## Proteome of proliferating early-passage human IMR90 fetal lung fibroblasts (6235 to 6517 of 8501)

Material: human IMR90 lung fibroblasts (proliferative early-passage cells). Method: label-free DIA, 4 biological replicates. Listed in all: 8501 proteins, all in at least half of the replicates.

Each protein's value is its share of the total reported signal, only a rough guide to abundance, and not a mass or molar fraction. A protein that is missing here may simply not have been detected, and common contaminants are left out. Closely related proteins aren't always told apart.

| Gene name | Name | Amount (ppm) |
| --- | --- | --- |
| DSN1 | Kinetochore-associated protein DSN1 homolog | 3.4 |
| CXXC1 | CXXC-type zinc finger protein 1 | 3.4 |
| EP300 | Histone acetyltransferase p300 | 3.4 |
| ZER1 | Protein zer-1 homolog | 3.4 |
| DOCK6 | Dedicator of cytokinesis 6 | 3.4 |
| BICD1 | Protein bicaudal D homolog 1 | 3.4 |
| DOT1L | Histone-lysine N-methyltransferase, H3 lysine-79 specific | 3.4 |
| GHDC | GH3 domain-containing protein | 3.4 |
| CNOT6L | CCR4-NOT transcription complex subunit 6-like | 3.4 |
| TIMM8B | Mitochondrial import inner membrane translocase subunit Tim8 B | 3.4 |
| ZDHHC2 | Palmitoyltransferase ZDHHC2 | 3.4 |
| ORC4 | Origin recognition complex subunit 4 | 3.4 |
| MCRS1 | Microspherule protein 1 | 3.4 |
| MICU3 | Calcium uptake protein 3, mitochondrial | 3.4 |
| ATP11A | Phospholipid-transporting ATPase IH | 3.4 |
| CBX6 | Chromobox protein homolog 6 | 3.4 |
| ZFYVE26 | Zinc finger FYVE domain-containing protein 26 | 3.4 |
| GINS1 | DNA replication complex GINS protein PSF1 | 3.4 |
| TRNAU1AP | tRNA selenocysteine 1-associated protein 1 | 3.3 |
| VHL | von Hippel-Lindau disease tumor suppressor | 3.3 |
| P4HTM | Transmembrane prolyl 4-hydroxylase | 3.3 |
| TLCD1 | TLC domain-containing protein 1 | 3.3 |
| ARHGEF18 | Rho guanine nucleotide exchange factor 18 | 3.3 |
| ATP9B | Probable phospholipid-transporting ATPase IIB | 3.3 |
| KAT14 | Cysteine-rich protein 2-binding protein | 3.3 |
| BUB1 | Mitotic checkpoint serine/threonine-protein kinase BUB1 | 3.3 |
| LIN54 | Protein lin-54 homolog | 3.3 |
| ATP8B2 | Phospholipid-transporting ATPase ID | 3.3 |
| LRRC20 | Leucine-rich repeat-containing protein 20 | 3.3 |
| ACAD8 | Isobutyryl-CoA dehydrogenase, mitochondrial | 3.3 |
| APBA2 | Amyloid-beta A4 precursor protein-binding family A member 2 | 3.3 |
| LARP1B | La ribonucleoprotein 1B | 3.3 |
| SIK2 | Serine/threonine-protein kinase SIK2 | 3.3 |
| FBXO38 | F-box only protein 38 | 3.3 |
| SELENOO | Protein adenylyltransferase SelO, mitochondrial | 3.3 |
| UBR3 | E3 ubiquitin-protein ligase UBR3 | 3.3 |
| CST3 | Cystatin-C | 3.3 |
| NSMCE1 | Non-structural maintenance of chromosomes element 1 homolog | 3.3 |
| IRAK1 | Interleukin-1 receptor-associated kinase 1 | 3.3 |
| PANK1 | Pantothenate kinase 1 | 3.3 |
| DSG2 | Desmoglein-2 | 3.3 |
| ACAP3 | Arf-GAP with coiled-coil, ANK repeat and PH domain-containing protein 3 | 3.3 |
| CCDC167 | Coiled-coil domain-containing protein 167 | 3.3 |
| ADGRA2 | Adhesion G protein-coupled receptor A2 | 3.3 |
| DNTTIP1 | Deoxynucleotidyltransferase terminal-interacting protein 1 | 3.3 |
| IL10RB | Interleukin-10 receptor subunit beta | 3.3 |
| RBSN | Rabenosyn-5 | 3.3 |
| DCAF10 | DDB1- and CUL4-associated factor 10 | 3.3 |
| SPG7 | Mitochondrial inner membrane m-AAA protease component paraplegin | 3.3 |
| ARID2 | AT-rich interactive domain-containing protein 2 | 3.3 |
| ZFX | Zinc finger X-chromosomal protein | 3.3 |
| CSGALNACT2 | Chondroitin sulfate N-acetylgalactosaminyltransferase 2 | 3.3 |
| NSUN4 | 5-cytosine rRNA methyltransferase NSUN4 | 3.3 |
| MRGBP | MRG/MORF4L-binding protein | 3.3 |
| MCEE | Methylmalonyl-CoA epimerase, mitochondrial | 3.3 |
| MFSD8 | Major facilitator superfamily domain-containing protein 8 | 3.2 |
| SLC25A51 | Mitochondrial nicotinamide adenine dinucleotide transporter SLC25A51 | 3.2 |
| CGAS | Cyclic GMP-AMP synthase | 3.2 |
| ARF3 | ADP-ribosylation factor 3 | 3.2 |
| TRIM38 | E3 ubiquitin-protein ligase TRIM38 | 3.2 |
| TCEAL1 | Transcription elongation factor A protein-like 1 | 3.2 |
| RIOK3 | Serine/threonine-protein kinase RIO3 | 3.2 |
| CLCN6 | H(+)/Cl(-) exchange transporter 6 | 3.2 |
| CLEC16A | C-type lectin domain containing 16A | 3.2 |
| PIGO | GPI ethanolamine phosphate transferase 3, catalytic subunit | 3.2 |
| FXN | Frataxin, mitochondrial | 3.2 |
| CHEK2 | Serine/threonine-protein kinase Chk2 | 3.2 |
| DMAC2L | ATP synthase subunit s, mitochondrial | 3.2 |
| SLC35F2 | Solute carrier family 35 member F2 | 3.2 |
| TUBGCP5 | Gamma-tubulin complex component 5 | 3.2 |
| AMOTL1 | Angiomotin-like protein 1 | 3.2 |
| ARHGAP31 | Rho GTPase-activating protein 31 | 3.2 |
| DIRAS1 | GTP-binding protein Di-Ras1 | 3.2 |
| MRM1 | rRNA methyltransferase 1, mitochondrial | 3.2 |
| GPAM | Glycerol-3-phosphate acyltransferase 1, mitochondrial | 3.2 |
| SYS1 | Protein SYS1 homolog | 3.2 |
| WDR59 | GATOR2 complex protein WDR59 | 3.2 |
| IBTK | Inhibitor of Bruton tyrosine kinase | 3.2 |
| NTAQ1 | Protein N-terminal glutamine amidohydrolase | 3.2 |
| ZBTB1 | Zinc finger and BTB domain-containing protein 1 | 3.2 |
| CPS1 | Carbamoyl-phosphate synthase [ammonia], mitochondrial | 3.2 |
| DPP8 | Dipeptidyl peptidase 8 | 3.2 |
| TIMM9 | Mitochondrial import inner membrane translocase subunit Tim9 | 3.1 |
| UIMC1 | BRCA1-A complex subunit RAP80 | 3.1 |
| SCML2 | Sex comb on midleg-like protein 2 | 3.1 |
| FBXL12 | F-box/LRR-repeat protein 12 | 3.1 |
| WASHC2C | WASH complex subunit 2C | 3.1 |
| CYB5R4 | Cytochrome b5 reductase 4 | 3.1 |
| SMG6 | Telomerase-binding protein EST1A | 3.1 |
| SLC23A2 | Solute carrier family 23 member 2 | 3.1 |
| NPDC1 | Neural proliferation, differentiation and control 1 | 3.1 |
| HELZ2 | 3'-5' exoribonuclease HELZ2 | 3.1 |
| CDAN1 | Codanin-1 | 3.1 |
| ZNF280C | Zinc finger protein 280C | 3.1 |
| IFT88 | Intraflagellar transport protein 88 homolog | 3.1 |
| KDM5A | Lysine-specific demethylase 5A | 3.1 |
| FCHSD2 | F-BAR and double SH3 domains protein 2 | 3.1 |
| MDFIC | MyoD family inhibitor domain-containing protein | 3.1 |
| TEX30 | Testis-expressed protein 30 | 3.1 |
| PITPNM1 | Membrane-associated phosphatidylinositol transfer protein 1 | 3.1 |
| TIMELESS | Protein timeless homolog | 3.1 |
| COQ10B | Coenzyme Q-binding protein COQ10 homolog B, mitochondrial | 3.1 |
| AP4B1 | AP-4 complex subunit beta-1 | 3.1 |
| E2F4 | Transcription factor E2F4 | 3.1 |
| TMT1A | Thiol S-methyltransferase TMT1A | 3.1 |
| MARF1 | Meiosis regulator and mRNA stability factor 1 | 3.1 |
| UBIAD1 | UbiA prenyltransferase domain-containing protein 1 | 3.1 |
| TPRN | Taperin | 3.1 |
| CACTIN | Splicing factor Cactin | 3.1 |
| NME6 | Nucleoside diphosphate kinase 6 | 3.1 |
| TTC3 | E3 ubiquitin-protein ligase TTC3 | 3.1 |
| GRAMD2B | GRAM domain-containing protein 2B | 3.1 |
| UBE2E3 | Ubiquitin-conjugating enzyme E2 E3 | 3.1 |
| RAD18 | E3 ubiquitin-protein ligase RAD18 | 3.1 |
| CSNK1G3 | Casein kinase I isoform gamma-3 | 3.1 |
| LRIG1 | Leucine-rich repeats and immunoglobulin-like domains protein 1 | 3 |
| FRA10AC1 | Protein FRA10AC1 | 3 |
| MAP3K6 | Mitogen-activated protein kinase kinase kinase 6 | 3 |
| KMT2B | Histone-lysine N-methyltransferase 2B | 3 |
| AMD1 | S-adenosylmethionine decarboxylase proenzyme | 3 |
| NHEJ1 | Non-homologous end-joining factor 1 | 3 |
| SIMC1 | SUMO-interacting motif-containing protein 1 | 3 |
| ZKSCAN1 | Zinc finger protein with KRAB and SCAN domains 1 | 3 |
| ADAT3 | Probable inactive tRNA-specific adenosine deaminase-like protein 3 | 3 |
| CLSTN1 | Calsyntenin-1 | 3 |
| PEX6 | Peroxisomal ATPase PEX6 | 3 |
| BORCS6 | BLOC-1-related complex subunit 6 | 3 |
| RPS6KC1 | Ribosomal protein S6 kinase delta-1 | 3 |
| LRRC14 | Leucine-rich repeat-containing protein 14 | 3 |
| EIF4ENIF1 | Eukaryotic translation initiation factor 4E transporter | 3 |
| TNKS | Poly [ADP-ribose] polymerase tankyrase-1 | 3 |
| STK17B | Serine/threonine-protein kinase 17B | 3 |
| MYPN | Myopalladin | 3 |
| PLEKHB2 | Pleckstrin homology domain containing B2 | 3 |
| MAP3K5 | Mitogen-activated protein kinase kinase kinase 5 | 3 |
| ELOVL4 | Very long chain fatty acid elongase 4 | 3 |
| SETD1A | Histone-lysine N-methyltransferase SETD1A | 3 |
| RTTN | Rotatin | 3 |
| AFTPH | Aftiphilin | 3 |
| SBF2 | Myotubularin-related protein 13 | 3 |
| EMSY | BRCA2-interacting transcriptional repressor EMSY | 2.9 |
| TAF6L | TAF6-like RNA polymerase II p300/CBP-associated factor-associated factor 65 kDa subunit 6L | 2.9 |
| NR2C2 | Nuclear receptor subfamily 2 group C member 2 | 2.9 |
| TP53I11 | Tumor protein p53-inducible protein 11 | 2.9 |
| MED8 | Mediator of RNA polymerase II transcription subunit 8 | 2.9 |
| IFRD1 | Interferon-related developmental regulator 1 | 2.9 |
| TMEM164 | Transmembrane protein 164 | 2.9 |
| SNX14 | Sorting nexin-14 | 2.9 |
| UNC93B1 | Protein unc-93 homolog B1 | 2.9 |
| CYSTM1 | Cysteine-rich and transmembrane domain-containing protein 1 | 2.9 |
| WDR45 | WD repeat domain phosphoinositide-interacting protein 4 | 2.9 |
| CRADD | Death domain-containing protein CRADD | 2.9 |
| FZR1 | Fizzy-related protein homolog | 2.9 |
| TSPAN9 | Tetraspanin-9 | 2.9 |
| FAM120C | Constitutive coactivator of PPAR-gamma-like protein 2 | 2.9 |
| ABCC3 | ATP-binding cassette sub-family C member 3 | 2.9 |
| PRSS12 | Neurotrypsin | 2.9 |
| FOXP4 | Forkhead box protein P4 | 2.9 |
| EZH2 | Histone-lysine N-methyltransferase EZH2 | 2.9 |
| TCTN3 | Tectonic-3 | 2.9 |
| NCOA2 | Nuclear receptor coactivator 2 | 2.9 |
| EDEM2 | ER degradation-enhancing alpha-mannosidase-like protein 2 | 2.9 |
| SGMS2 | Phosphatidylcholine:ceramide cholinephosphotransferase 2 | 2.9 |
| UST | Uronyl 2-sulfotransferase | 2.9 |
| ABL2 | Tyrosine-protein kinase ABL2 | 2.9 |
| CNNM4 | Metal transporter CNNM4 | 2.9 |
| FAT4 | Protocadherin Fat 4 | 2.9 |
| AZI2 | 5-azacytidine-induced protein 2 | 2.9 |
| ZNF445 | Zinc finger protein 445 | 2.9 |
| YBEY | Endoribonuclease YbeY | 2.9 |
| GID4 | Glucose-induced degradation protein 4 homolog | 2.9 |
| ASB3 | Ankyrin repeat and SOCS box protein 3 | 2.9 |
| GRK6 | G protein-coupled receptor kinase 6 | 2.9 |
| CRISPLD2 | Cysteine-rich secretory protein LCCL domain-containing 2 | 2.8 |
| SESTD1 | SEC14 domain and spectrin repeat-containing protein 1 | 2.8 |
| NACAD | NAC-alpha domain-containing protein 1 | 2.8 |
| SPRED1 | Sprouty-related, EVH1 domain-containing protein 1 | 2.8 |
| GRB10 | Growth factor receptor-bound protein 10 | 2.8 |
| TTC7B | Tetratricopeptide repeat protein 7B | 2.8 |
| FNIP1 | Folliculin-interacting protein 1 | 2.8 |
| CCND3 | G1/S-specific cyclin-D3 | 2.8 |
| SPATA20 | Spermatogenesis-associated protein 20 | 2.8 |
| PTPN21 | Tyrosine-protein phosphatase non-receptor type 21 | 2.8 |
| SNX24 | Sorting nexin-24 | 2.8 |
| IFT80 | Intraflagellar transport protein 80 homolog | 2.8 |
| PTPRG | Receptor-type tyrosine-protein phosphatase gamma | 2.8 |
| TMEM132A | Transmembrane protein 132A | 2.8 |
| FER | Tyrosine-protein kinase Fer | 2.8 |
| BLOC1S2 | Biogenesis of lysosome-related organelles complex 1 subunit 2 | 2.8 |
| SNX16 | Sorting nexin-16 | 2.8 |
| POLR3E | DNA-directed RNA polymerase III subunit RPC5 | 2.8 |
| DCLK2 | Serine/threonine-protein kinase DCLK2 | 2.8 |
| MON1B | Vacuolar fusion protein MON1 homolog B | 2.8 |
| ID1 | DNA-binding protein inhibitor ID-1 | 2.8 |
| RALGAPB | Ral GTPase-activating protein subunit beta | 2.8 |
| ARNT | Aryl hydrocarbon receptor nuclear translocator | 2.8 |
| DNAJC30 | DnaJ homolog subfamily C member 30, mitochondrial | 2.8 |
| PLPP1 | Phospholipid phosphatase 1 | 2.8 |
| CD99L2 | CD99 antigen-like protein 2 | 2.8 |
| SETDB1 | Histone-lysine N-methyltransferase SETDB1 | 2.8 |
| TRIM14 | Tripartite motif-containing protein 14 | 2.8 |
| AP5B1 | AP-5 complex subunit beta-1 | 2.7 |
| METTL15 | 12S rRNA N(4)-cytidine methyltransferase METTL15 | 2.7 |
| VPS13D | Intermembrane lipid transfer protein VPS13D | 2.7 |
| HAUS1 | HAUS augmin-like complex subunit 1 | 2.7 |
| GZF1 | GDNF-inducible zinc finger protein 1 | 2.7 |
| BCKDHB | 2-oxoisovalerate dehydrogenase subunit beta, mitochondrial | 2.7 |
| EDEM1 | ER degradation-enhancing alpha-mannosidase-like protein 1 | 2.7 |
| NFRKB | Nuclear factor related to kappa-B-binding protein | 2.7 |
| SERPINB7 | Serpin B7 | 2.7 |
| HAUS3 | HAUS augmin-like complex subunit 3 | 2.7 |
| NOCT | Nocturnin | 2.7 |
| TTPAL | Alpha-tocopherol transfer protein-like | 2.7 |
| GPATCH11 | G patch domain-containing protein 11 | 2.7 |
| PLCB1 | 1-phosphatidylinositol 4,5-bisphosphate phosphodiesterase beta-1 | 2.7 |
| GDE1 | Glycerophosphodiester phosphodiesterase 1 | 2.7 |
| LRRC42 | Leucine-rich repeat-containing protein 42 | 2.7 |
| LIN7A | Protein lin-7 homolog A | 2.7 |
| PEAR1 | Platelet endothelial aggregation receptor 1 | 2.7 |
| KHNYN | Protein KHNYN | 2.7 |
| MLPH | Melanophilin | 2.7 |
| SLC35D1 | Nucleotide sugar transporter SLC35D1 | 2.7 |
| PARP9 | Protein mono-ADP-ribosyltransferase PARP9 | 2.7 |
| LDB1 | LIM domain-binding protein 1 | 2.7 |
| TMEM160 | Transmembrane protein 160 | 2.7 |
| PTPMT1 | Phosphatidylglycerophosphatase and protein-tyrosine phosphatase 1 | 2.7 |
| CALB2 | Calretinin | 2.7 |
| ALKBH4 | Alpha-ketoglutarate-dependent dioxygenase alkB homolog 4 | 2.7 |
| FEM1C | Protein fem-1 homolog C | 2.7 |
| IRF9 | Interferon regulatory factor 9 | 2.7 |
| KIAA0319L | Dyslexia-associated protein KIAA0319-like protein | 2.7 |
| ARL15 | ADP-ribosylation factor-like protein 15 | 2.7 |
| LENG8 | Leukocyte receptor cluster member 8 | 2.7 |
| MACIR | Macrophage immunometabolism regulator | 2.7 |
| TLK1 | Serine/threonine-protein kinase tousled-like 1 | 2.7 |
| SLC25A29 | Mitochondrial basic amino acids transporter | 2.7 |
| NID1 | Nidogen-1 | 2.7 |
| POGK | Pogo transposable element with KRAB domain | 2.7 |
| RNFT1 | E3 ubiquitin-protein ligase RNFT1 | 2.7 |
| ABCA1 | Phospholipid-transporting ATPase ABCA1 | 2.6 |
| RNASEH1 | Ribonuclease H1 | 2.6 |
| SLC9A8 | Sodium/hydrogen exchanger 8 | 2.6 |
| LETMD1 | LETM1 domain-containing protein 1 | 2.6 |
| TAPT1 | Transmembrane anterior posterior transformation protein 1 homolog | 2.6 |
| CLK1 | Dual specificity protein kinase CLK1 | 2.6 |
| UPRT | Uracil phosphoribosyltransferase homolog | 2.6 |
| SLBP | Stem-loop histone mRNA binding protein | 2.6 |
| OSGEPL1 | tRNA N6-adenosine threonylcarbamoyltransferase, mitochondrial | 2.6 |
| LCOR | Ligand-dependent corepressor | 2.6 |
| NIPAL3 | NIPA-like protein 3 | 2.6 |
| CCDC59 | Thyroid transcription factor 1-associated protein 26 | 2.6 |
| USP28 | Ubiquitin carboxyl-terminal hydrolase 28 | 2.6 |
| DUSP10 | Dual specificity protein phosphatase 10 | 2.6 |
| ALAS1 | 5-aminolevulinate synthase, non-specific, mitochondrial | 2.6 |
| TYW1 | S-adenosyl-L-methionine-dependent tRNA 4-demethylwyosine synthase TYW1 | 2.6 |
| C3orf38 | Uncharacterized protein C3orf38 | 2.6 |
| RMDN2 | Regulator of microtubule dynamics protein 2 | 2.6 |
| TMEM119 | Transmembrane protein 119 | 2.6 |
| DPH2 | 2-(3-amino-3-carboxypropyl)histidine synthase subunit 2 | 2.6 |
| SDSL | Serine dehydratase-like | 2.6 |
| ZBTB43 | Zinc finger and BTB domain-containing protein 43 | 2.6 |
| GAP43 | Neuromodulin | 2.6 |
| C2CD2 | C2 domain-containing protein 2 | 2.6 |
| KLF12 | Krueppel-like factor 12 | 2.6 |
| SLC2A6 | Solute carrier family 2, facilitated glucose transporter member 6 | 2.6 |
| TMEM248 | Transmembrane protein 248 | 2.6 |
| PAN3 | PAN2-PAN3 deadenylation complex subunit PAN3 | 2.6 |
| TBC1D20 | TBC1 domain family member 20 | 2.6 |
| ELP4 | Elongator complex protein 4 | 2.6 |
| ZNF451 | E3 SUMO-protein ligase ZNF451 | 2.6 |
| CERS1 | Ceramide synthase 1 | 2.6 |
| SOS2 | Son of sevenless homolog 2 | 2.6 |
| NIPA2 | Magnesium transporter NIPA2 | 2.6 |
| DVL1 | Segment polarity protein dishevelled homolog DVL-1 | 2.6 |
| GEN1 | Flap endonuclease GEN homolog 1 | 2.6 |
| IFT56 | Intraflagellar transport protein 56 | 2.5 |
| ZFYVE19 | Abscission/NoCut checkpoint regulator | 2.5 |
| SLC39A3 | Zinc transporter ZIP3 | 2.5 |
| BACE1 | Beta-secretase 1 | 2.5 |
| TTC21B | Tetratricopeptide repeat protein 21B | 2.5 |
| ABCB6 | ATP-binding cassette sub-family B member 6 | 2.5 |
| TARS3 | Threonine--tRNA ligase 2, cytoplasmic | 2.5 |
| CUTC | Copper homeostasis protein cutC homolog | 2.5 |